**Candida albicans GAP4 – S-adenosylmethionine permease GAP4**

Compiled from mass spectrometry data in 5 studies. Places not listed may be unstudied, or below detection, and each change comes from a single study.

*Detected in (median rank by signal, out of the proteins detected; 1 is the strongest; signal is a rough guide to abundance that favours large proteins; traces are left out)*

- bone marrow-derived macrophages (Mus musculus with Candida albicans)	no. 1900 of 9300 (1 study)
- cultured cells	no. 1300 of 3600 (3 studies, 1300 to 1500)

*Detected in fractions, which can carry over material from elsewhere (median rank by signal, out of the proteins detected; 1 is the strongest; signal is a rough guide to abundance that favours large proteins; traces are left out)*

- cultured cells, mitochondria	no. 450 of 2000 (1 study)

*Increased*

- Candida albicans SC5314 cells | Lee medium vs YNB minimal medium | 2.7x (n=4)
- Candida albicans SC5314 cells | Spider medium vs YNB minimal medium | 4.7x (n=4)